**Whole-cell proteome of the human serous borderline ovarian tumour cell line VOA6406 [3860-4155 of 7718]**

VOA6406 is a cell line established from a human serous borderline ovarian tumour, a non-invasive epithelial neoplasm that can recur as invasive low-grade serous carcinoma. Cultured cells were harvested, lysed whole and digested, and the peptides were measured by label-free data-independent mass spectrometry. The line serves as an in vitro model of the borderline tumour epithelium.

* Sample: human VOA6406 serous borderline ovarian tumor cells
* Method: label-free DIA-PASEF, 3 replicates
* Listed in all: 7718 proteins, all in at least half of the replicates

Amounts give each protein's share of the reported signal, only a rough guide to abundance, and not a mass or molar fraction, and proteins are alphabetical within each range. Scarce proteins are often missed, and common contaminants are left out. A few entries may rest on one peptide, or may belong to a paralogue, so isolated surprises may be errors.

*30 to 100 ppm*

| gene | protein name |
| --- | --- |
| AAK1 | AP2-associated protein kinase 1 |
| AARS2 | Alanine--tRNA ligase, mitochondrial |
| ACAP2 | Arf-GAP with coiled-coil, ANK repeat and PH domain-containing protein 2 |
| AGAP3 | Arf-GAP with GTPase, ANK repeat and PH domain-containing protein 3 |
| AGPAT2 | 1-acyl-sn-glycerol-3-phosphate acyltransferase beta |
| ALDH16A1 | Aldehyde dehydrogenase family 16 member A1 |
| ALG11 | GDP-Man:Man(3)GlcNAc(2)-PP-Dol alpha-1,2-mannosyltransferase |
| AMZ2 | Archaemetzincin-2 |
| ANKRD30A | Ankyrin repeat domain-containing protein 30A |
| APOOL | MICOS complex subunit MIC27 |
| ARFGAP3 | ADP-ribosylation factor GTPase-activating protein 3 |
| ARHGEF18 | Rho guanine nucleotide exchange factor 18 |
| ARHGEF28 | Rho guanine nucleotide exchange factor 28 |
| ARK2N | Protein ARK2N |
| ASF1B | Histone chaperone ASF1B |
| ASMTL | Probable bifunctional dTTP/UTP pyrophosphatase/methyltransferase protein |
| ASPSCR1 | Tether containing UBX domain for GLUT4 |
| ATG5 | Autophagy protein 5 |
| ATN1 | Atrophin-1 |
| B3GALT5 | Beta-1,3-galactosyltransferase 5 |
| BIN3 | Bridging integrator 3 |
| BIRC6 | Dual E2 ubiquitin-conjugating enzyme/E3 ubiquitin-protein ligase BIRC6 |
| BLM | RecQ-like DNA helicase BLM |
| C1orf198 | Uncharacterized protein C1orf198 |
| CACUL1 | CDK2-associated and cullin domain-containing protein 1 |
| CAMSAP2 | Calmodulin-regulated spectrin-associated protein 2 |
| CCDC134 | Coiled-coil domain-containing protein 134 |
| CCNY | Cyclin-Y |
| CD109 | CD109 antigen |
| CD40 | Tumor necrosis factor receptor superfamily member 5 |
| CD58 | Lymphocyte function-associated antigen 3 |
| CDK17 | Cyclin-dependent kinase 17 |
| CEACAM6 | Cell adhesion molecule CEACAM6 |
| CEP41 | Centrosomal protein of 41 kDa |
| CES2 | Cocaine esterase |
| CFAP91 | Cilia- and flagella-associated protein 91 |
| CHMP2B | Charged multivesicular body protein 2b |
| CIB1 | Calcium and integrin-binding protein 1 |
| CLCC1 | Chloride channel CLIC-like protein 1 |
| CLDN11 | Claudin-11 |
| CNRIP1 | CB1 cannabinoid receptor-interacting protein 1 |
| COG1 | Conserved oligomeric Golgi complex subunit 1 |
| CRYM | Ketimine reductase mu-crystallin |
| CSRP2 | Cysteine and glycine-rich protein 2 |
| CTTNBP2NL | CTTNBP2 N-terminal-like protein |
| CYFIP2 | Cytoplasmic FMR1-interacting protein 2 |
| DCP1B | mRNA-decapping enzyme 1B |
| DCUN1D5 | DCN1-like protein 5 |
| DDX20 | Probable ATP-dependent RNA helicase DDX20 |
| DECR2 | Peroxisomal 2,4-dienoyl-CoA reductase [(3E)-enoyl-CoA-producing] |
| DENND3 | DENN domain-containing protein 3 |
| DHRS7B | Dehydrogenase/reductase SDR family member 7B |
| DHX38 | Pre-mRNA-splicing factor ATP-dependent RNA helicase PRP16 |
| DICER1 | Endoribonuclease Dicer |
| DMAC2 | Distal membrane-arm assembly complex protein 2 |
| DTD1 | D-aminoacyl-tRNA deacylase 1 |
| ECT2 | Protein ECT2 |
| EGLN1 | Egl nine homolog 1 |
| EHHADH | Peroxisomal bifunctional enzyme |
| ELMOD2 | ELMO domain-containing protein 2 |
| ELP6 | Elongator complex protein 6 |
| EML3 | Echinoderm microtubule-associated protein-like 3 |
| ENY2 | Transcription and mRNA export factor ENY2 |
| EPB41 | Protein 4.1 |
| EPHB2 | Ephrin type-B receptor 2 |
| EPS8L1 | Epidermal growth factor receptor kinase substrate 8-like protein 1 |
| ERAL1 | GTPase Era, mitochondrial |
| ESF1 | ESF1 homolog |
| ETFDH | Electron transfer flavoprotein-ubiquinone oxidoreductase, mitochondrial |
| EXOSC5 | Exosome complex component RRP46 |
| FAM111A | Serine protease FAM111A |
| FAM114A2 | Protein FAM114A2 |
| FAM120B | Constitutive coactivator of peroxisome proliferator-activated receptor gamma |
| FAM32A | Protein FAM32A |
| FBXO28 | F-box only protein 28 |
| FERMT1 | Fermitin family homolog 1 |
| FERMT2 | Fermitin family homolog 2 |
| FIBP | Acidic fibroblast growth factor intracellular-binding protein |
| FLT1 | Vascular endothelial growth factor receptor 1 |
| FNBP4 | Formin-binding protein 4 |
| FRMD5 | FERM domain-containing protein 5 |
| GALK2 | N-acetylgalactosamine kinase |
| GCC1 | GRIP and coiled-coil domain-containing protein 1 |
| GEMIN2 | Gem-associated protein 2 |
| GHITM | Growth hormone-inducible transmembrane protein |
| GMPPA | Mannose-1-phosphate guanylyltransferase regulatory subunit alpha |
| GOLGA7 | Golgin subfamily A member 7 |
| GSK3A | Glycogen synthase kinase-3 alpha |
| GSKIP | GSK3B-interacting protein |
| GTPBP3 | 5-taurinomethyluridine-[tRNA] synthase subunit GTPB3, mitochondrial |
| GZMH | Granzyme H |
| HAUS6 | HAUS augmin-like complex subunit 6 |
| HAX1 | HCLS1-associated protein X-1 |
| HDHD5 | Haloacid dehalogenase-like hydrolase domain-containing 5 |
| HEMK2 | Methyltransferase HEMK2 |
| HIRIP3 | HIRA-interacting protein 3 |
| HOOK1 | Protein Hook homolog 1 |
| HRAS | GTPase HRas |
| HSDL1 | Inactive hydroxysteroid dehydrogenase-like protein 1 |
| HSPA13 | Heat shock 70 kDa protein 13 |
| HTATIP2 | Protein HTATIP2 |
| IBA57 | Iron-sulfur cluster assembly factor IBA57, mitochondrial |
| IFRD2 | Interferon-related developmental regulator 2 |
| INCENP | Inner centromere protein |
| INIP | SOSS complex subunit C |
| INTS9 | Integrator complex subunit 9 |
| ITCH | E3 ubiquitin-protein ligase Itchy homolog |
| ITSN1 | Intersectin-1 |
| JUN | Transcription factor Jun |
| KIAA1191 | Putative monooxygenase p33MONOX |
| KIDINS220 | Kinase D-interacting substrate of 220 kDa |
| KIF3B | Kinesin-like protein KIF3B |
| KIF4A | Chromosome-associated kinesin KIF4A |
| KIFC1 | Kinesin-like protein KIFC1 |
| KYAT3 | Kynurenine--oxoglutarate transaminase 3 |
| LPCAT2 | Lysophosphatidylcholine acyltransferase 2 |
| LRCH4 | Leucine-rich repeat and calponin homology domain-containing protein 4 |
| LRRK1 | Leucine-rich repeat serine/threonine-protein kinase 1 |
| MAK16 | Protein MAK16 homolog |
| MAP4K5 | Mitogen-activated protein kinase kinase kinase kinase 5 |
| MAPK8 | Mitogen-activated protein kinase 8 |
| MB21D2 | Nucleotidyltransferase MB21D2 |
| MCRIP1 | Mapk-regulated corepressor-interacting protein 1 |
| MED14 | Mediator of RNA polymerase II transcription subunit 14 |
| MEF2D | Myocyte-specific enhancer factor 2D |
| METAP1 | Methionine aminopeptidase 1 |
| MFSD1 | Lysosomal dipeptide transporter MFSD1 |
| MGMT | Methylated-DNA--protein-cysteine methyltransferase |
| MICAL1 | [F-actin]-monooxygenase MICAL1 |
| MINPP1 | Multiple inositol polyphosphate phosphatase 1 |
| MMTAG2 | Multiple myeloma tumor-associated protein 2 |
| MOB2 | MOB kinase activator 2 |
| MON2 | Protein MON2 homolog |
| MORC3 | MORC family CW-type zinc finger protein 3 |
| MPI | Mannose-6-phosphate isomerase |
| MPZL1 | Myelin protein zero-like protein 1 |
| MRPL2 | Large ribosomal subunit protein uL2m |
| MRPL27 | Large ribosomal subunit protein bL27m |
| MRPS14 | Small ribosomal subunit protein uS14m |
| MRPS18A | Large ribosomal subunit protein mL66 |
| MRPS30 | Large ribosomal subunit protein mL65 |
| MSRA | Mitochondrial peptide methionine sulfoxide reductase |
| MST1R | Macrophage-stimulating protein receptor |
| MTMR1 | Phosphatidylinositol-3-phosphate phosphatase MTMR1 |
| MTMR10 | Myotubularin-related protein 10 |
| MTMR6 | Phosphatidylinositol-3,5-bisphosphate 3-phosphatase MTMR6 |
| MVD | Diphosphomevalonate decarboxylase |
| MYO5B | Unconventional myosin-Vb |
| NAGLU | Alpha-N-acetylglucosaminidase |
| NCBP3 | Nuclear cap-binding protein subunit 3 |
| NCOR1 | Nuclear receptor corepressor 1 |
| NCS1 | Neuronal calcium sensor 1 |
| NDC80 | Kinetochore protein NDC80 homolog |
| NDRG2 | Protein NDRG2 |
| NDUFA5 | NADH dehydrogenase [ubiquinone] 1 alpha subcomplex subunit 5 |
| NDUFAF4 | NADH dehydrogenase [ubiquinone] 1 alpha subcomplex assembly factor 4 |
| NDUFAF7 | Protein arginine methyltransferase NDUFAF7, mitochondrial |
| NEU1 | Sialidase-1 |
| NMRAL1 | NmrA-like family domain-containing protein 1 |
| NOL8 | Nucleolar protein 8 |
| NOM1 | Nucleolar MIF4G domain-containing protein 1 |
| NOTCH2 | Neurogenic locus notch homolog protein 2 |
| NRF1 | Nuclear respiratory factor 1 |
| NSMCE3 | Non-structural maintenance of chromosomes element 3 homolog |
| NT5C2 | Cytosolic purine 5'-nucleotidase |
| NUB1 | NEDD8 ultimate buster 1 |
| NUDT1 | Oxidized purine nucleoside triphosphate hydrolase |
| NUMBL | Numb-like protein |
| ODR4 | Protein odr-4 homolog |
| OGFRL1 | Opioid growth factor receptor-like protein 1 |
| ORC5 | Origin recognition complex subunit 5 |
| P3H1 | Prolyl 3-hydroxylase 1 |
| PACSIN3 | Protein kinase C and casein kinase substrate in neurons protein 3 |
| PARD3 | Partitioning defective 3 homolog |
| PARP10 | Protein mono-ADP-ribosyltransferase PARP10 |
| PARP12 | Protein mono-ADP-ribosyltransferase PARP12 |
| PCF11 | Pre-mRNA cleavage complex 2 protein Pcf11 |
| PEA15 | Astrocytic phosphoprotein PEA-15 |
| PEX13 | Peroxisomal membrane protein PEX13 |
| PHAX | Phosphorylated adapter RNA export protein |
| PHF2 | Lysine-specific demethylase PHF2 |
| PHLDB1 | Pleckstrin homology-like domain family B member 1 |
| PIAS1 | E3 SUMO-protein ligase PIAS1 |
| PLCG1 | 1-phosphatidylinositol 4,5-bisphosphate phosphodiesterase gamma-1 |
| PLEKHA5 | Pleckstrin homology domain-containing family A member 5 |
| POF1B | Protein POF1B |
| POFUT2 | GDP-fucose protein O-fucosyltransferase 2 |
| POGZ | Pogo transposable element with ZNF domain |
| PPIP5K2 | Inositol hexakisphosphate and diphosphoinositol-pentakisphosphate kinase 2 |
| PPP1R10 | Serine/threonine-protein phosphatase 1 regulatory subunit 10 |
| PPP4R3B | Serine/threonine-protein phosphatase 4 regulatory subunit 3B |
| PPP6C | Serine/threonine-protein phosphatase 6 catalytic subunit |
| PRCP | Lysosomal Pro-X carboxypeptidase |
| PRIM1 | DNA primase small subunit |
| PRIM2 | DNA primase large subunit |
| PRKCI | Protein kinase C iota type |
| PRPF39 | Pre-mRNA-processing factor 39 |
| PRRC2A | Protein PRRC2A |
| PRRC2B | Protein PRRC2B |
| PTPRK | Receptor-type tyrosine-protein phosphatase kappa |
| PTRH1 | Peptidyl-tRNA hydrolase |
| RANBP9 | Ran-binding protein 9 |
| RASAL2 | Ras GTPase-activating protein nGAP |
| RBCK1 | RanBP-type and C3HC4-type zinc finger-containing protein 1 |
| RBM15B | Putative RNA-binding protein 15B |
| RCOR1 | REST corepressor 1 |
| RER1 | Protein RER1 |
| RFK | Riboflavin kinase |
| RIPOR1 | Rho family-interacting cell polarization regulator 1 |
| RMND5A | E3 ubiquitin-protein transferase RMND5A |
| RPP30 | Ribonuclease P protein subunit p30 |
| RPS6KA1 | Ribosomal protein S6 kinase alpha-1 |
| RPS6KA5 | Ribosomal protein S6 kinase alpha-5 |
| RPUSD2 | Pseudouridylate synthase RPUSD2 |
| RRAD | GTP-binding protein RAD |
| RRAS | Ras-related protein R-Ras |
| RRN3 | RNA polymerase I-specific transcription initiation factor RRN3 |
| RSF1 | Remodeling and spacing factor 1 |
| SAMD12 | Isoform of Q8N8I0, Sterile alpha motif domain-containing protein 12 |
| SEC24D | Protein transport protein Sec24D |
| SETD2 | Histone-lysine N-methyltransferase SETD2 |
| SETD7 | Histone-lysine N-methyltransferase SETD7 |
| SHPK | Sedoheptulokinase |
| SIRPA | Tyrosine-protein phosphatase non-receptor type substrate 1 |
| SIRT5 | NAD-dependent protein deacylase sirtuin-5, mitochondrial |
| SLC12A2 | Solute carrier family 12 member 2 |
| SLC25A6 | ADP/ATP translocase 3 |
| SLC33A1 | Acetyl-coenzyme A transporter 1 |
| SLC35A2 | UDP-galactose translocator |
| SLC9A7 | Sodium/hydrogen exchanger 7 |
| SLX9 | Ribosome biogenesis protein SLX9 homolog |
| SMARCD1 | SWI/SNF-related matrix-associated actin-dependent regulator of chromatin subfamily D member 1 |
| SMIM12 | Small integral membrane protein 12 |
| SNAP29 | Synaptosomal-associated protein 29 |
| SNF8 | Vacuolar-sorting protein SNF8 |
| SNUPN | Snurportin-1 |
| SPG21 | Maspardin |
| SPIN1 | Spindlin-1 |
| SPINT2 | Kunitz-type protease inhibitor 2 |
| SRCAP | Helicase SRCAP |
| STAG1 | Cohesin subunit SA-1 |
| STT3B | Dolichyl-diphosphooligosaccharide--protein glycosyltransferase subunit STT3B |
| SYK | Tyrosine-protein kinase SYK |
| SYNE1 | Nesprin-1 |
| TAF12 | Transcription initiation factor TFIID subunit 12 |
| TAF7 | Transcription initiation factor TFIID subunit 7 |
| TAGLN | Transgelin |
| TANGO6 | Transport and Golgi organization protein 6 homolog |
| TASOR2 | Protein TASOR 2 |
| TATDN1 | Deoxyribonuclease TATDN1 |
| TBC1D10B | TBC1 domain family member 10B |
| TBC1D17 | TBC1 domain family member 17 |
| TBCEL | Tubulin-specific chaperone cofactor E-like protein |
| TBX2 | T-box transcription factor TBX2 |
| TCAF1 | TRPM8 channel-associated factor 1 |
| TGFB1I1 | Transforming growth factor beta-1-induced transcript 1 protein |
| TGFB2 | Transforming growth factor beta-2 proprotein |
| THOC5 | THO complex subunit 5 |
| TMA16 | Translation machinery-associated protein 16 |
| TMEM201 | Transmembrane protein 201 |
| TMEM30A | Cell cycle control protein 50A |
| TMEM87A | Transmembrane protein 87A |
| TOLLIP | Toll-interacting protein |
| TOMM6 | Mitochondrial import receptor subunit TOM6 homolog |
| TPMT | Thiopurine S-methyltransferase |
| TRAF2 | TNF receptor-associated factor 2 |
| TRAPPC2L | Trafficking protein particle complex subunit 2-like protein |
| TRAPPC8 | Trafficking protein particle complex subunit 8 |
| TRIM24 | Transcription intermediary factor 1-alpha |
| TRIM26 | Tripartite motif-containing protein 26 |
| TRIM29 | Tripartite motif-containing protein 29 |
| TRIM56 | E3 ubiquitin-protein ligase TRIM56 |
| TRMT1L | tRNA (guanine(27)-N(2))-dimethyltransferase |
| TSC22D2 | TSC22 domain family protein 2 |
| TUBB2B | Tubulin beta-2B chain |
| TUBGCP4 | Gamma-tubulin complex component 4 |
| TXLNG | Gamma-taxilin |
| UNG | Uracil-DNA glycosylase |
| UQCRH | Cytochrome b-c1 complex subunit 6, mitochondrial |
| URI1 | Unconventional prefoldin RPB5 interactor 1 |
| USP15 | Ubiquitin carboxyl-terminal hydrolase 15 |
| VMA12 | Vacuolar ATPase assembly protein VMA12 |
| WDHD1 | WD repeat and HMG-box DNA-binding protein 1 |
| WDR54 | WD repeat-containing protein 54 |
| WDR55 | WD repeat-containing protein 55 |
| WTAP | Pre-mRNA-splicing regulator WTAP |
| WWC1 | Protein KIBRA |
| XRCC4 | DNA repair protein XRCC4 |
| YAF2 | YY1-associated factor 2 |
| ZC3HAV1L | Zinc finger CCCH-type antiviral protein 1-like |
| ZCCHC4 | rRNA N(6)-adenosine-methyltransferase ZCCHC4 |
| ZCCHC9 | Zinc finger CCHC domain-containing protein 9 |
| ZFYVE19 | Abscission/NoCut checkpoint regulator |
| ZMYM3 | Zinc finger MYM-type protein 3 |
| ZNF148 | Zinc finger protein 148 |
| ZNHIT6 | Box C/D snoRNA protein 1 |